**Eloa, Elongin-A in Rattus norvegicus**

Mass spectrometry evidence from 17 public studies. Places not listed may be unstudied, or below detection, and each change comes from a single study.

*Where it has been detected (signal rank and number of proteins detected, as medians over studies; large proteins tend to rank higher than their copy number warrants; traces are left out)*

cardiomyocytes; no. 2100 of 5500 (1 study)
NR8383 cells; no. 2200 of 6000 (1 study)
bone marrow mesenchymal stromal cells; no. 2800 of 7300 (1 study)
INS-1 832/13 cells; no. 2000 of 3200 (1 study)
INS-1 cells; no. 2700 of 5000 (1 study)
liver; no. 2400 of 3900 (4 studies, 1700 to 4300)
right ventricle; no. 3000 of 5300 (1 study)
heart primordium; no. 3700 of 7200 (1 study)
primitive heart tube; no. 3800 of 7100 (1 study)
left atrium; no. 3400 of 5600 (1 study)
right atrium; no. 3700 of 5700 (1 study)
left ventricle; no. 3600 of 5400 (1 study)
neurointermediate lobe of pituitary; no. 4100 of 7000 (1 study)
heart; no. 4100 of 6700 (1 study)
cultured neuronal cells; no. 4000 of 6300 (1 study)
glomerulus; no. 4000 of 6200 (1 study)
INS-1E cells; no. 5300 of 10000 (1 study)
kidney; no. 4800 of 7600 (2 studies, 4700 to 4900)

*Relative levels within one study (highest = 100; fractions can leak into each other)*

fractions of INS-1E cells: membranes 100, whole 39, nucleus 18, cytoplasm 12

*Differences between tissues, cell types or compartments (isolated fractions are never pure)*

cytoplasm vs total lysate [Rattus norvegicus INS-1E cells]: 4.9x lower (n=3)
membrane fraction vs total lysate [Rattus norvegicus INS-1E cells]: 2x higher (n=3)